Title: Rattus norvegicus Histone-lysine N-methyltransferase SETDB1 (Setdb1) [A0A0G2K5A7]

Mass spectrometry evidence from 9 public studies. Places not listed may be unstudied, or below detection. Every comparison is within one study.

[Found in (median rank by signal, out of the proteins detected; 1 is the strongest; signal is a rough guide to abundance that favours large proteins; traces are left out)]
- cultured neuronal cells — no. 430 of 6300 (1 study)
- bronchoalveolar lavage fluid — no. 270 of 1100 (1 study)
- heart primordium — no. 1700 of 7200 (1 study)
- primitive heart tube — no. 2200 of 7100 (1 study)
- Sertoli cells — no. 1700 of 4400 (1 study)
- INS-1 cells — no. 2500 of 5000 (1 study)
- INS-1E cells — no. 5700 of 10000 (1 study)

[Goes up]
- membrane-enriched fraction of rat L6 myoblast cell line differentiated into myotubes | 7-day myotubes vs undifferentiated myoblasts | 1.6x (n=3)

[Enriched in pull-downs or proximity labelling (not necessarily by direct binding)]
- anti-AKAP2 immunoprecipitations from primary rat cardiac fibroblasts | AKAP2 immunoprecipitation vs control IgG | quantified only in AKAP2 IP (n=3)

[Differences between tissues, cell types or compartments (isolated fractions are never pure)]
- Rattus norvegicus INS-1E cells | membrane fraction vs total lysate | 1.5x lower (n=3)

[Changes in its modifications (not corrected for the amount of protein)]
- S1042 phosphorylation (D4A081): differentiated rat L6 myotubes | aripiprazole vs untreated | 2x higher (n=4)